# Gallus gallus PSMG2 (Proteasome assembly chaperone 2) [E1BZ56]

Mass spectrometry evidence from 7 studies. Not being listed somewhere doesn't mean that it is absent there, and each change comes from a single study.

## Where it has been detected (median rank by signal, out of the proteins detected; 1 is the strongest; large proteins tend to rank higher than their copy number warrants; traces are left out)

  midbrain | rank 1100 of 5800 (1 study)
  chondrogenic micromass culture | rank 1300 of 5900 (1 study)
  brain | rank 1500 of 6300 (1 study)
  bursa of Fabricius (Gallus gallus with Reticuloendotheliosis virus) | rank 1600 of 5600 (1 study)
  DT40 cells | rank 2200 of 5100 (2 studies, 1700 to 2600)
  liver | rank 2200 of 5300 (1 study)